# Xenopus tropicalis ahnak – neuroblast differentiation-associated protein AHNAK isoform X7

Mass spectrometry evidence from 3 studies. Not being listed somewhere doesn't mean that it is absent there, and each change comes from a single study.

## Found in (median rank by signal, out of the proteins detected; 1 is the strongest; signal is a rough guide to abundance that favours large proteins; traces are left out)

* stratum corneum: no. 24 of 290 (1 study)
* back skin: no. 580 of 2100 (1 study)
* toe tip: no. 820 of 2300 (1 study)
* embryo: no. 800 of 1900 (1 study)
* toe tip with claw: no. 870 of 2100 (1 study)

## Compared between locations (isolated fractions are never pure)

* clawless outer toe tips vs back skin, in Xenopus tropicalis: 2x lower (n=3)
* clawed inner toe tips vs back skin, in Xenopus tropicalis: 2x lower (n=3)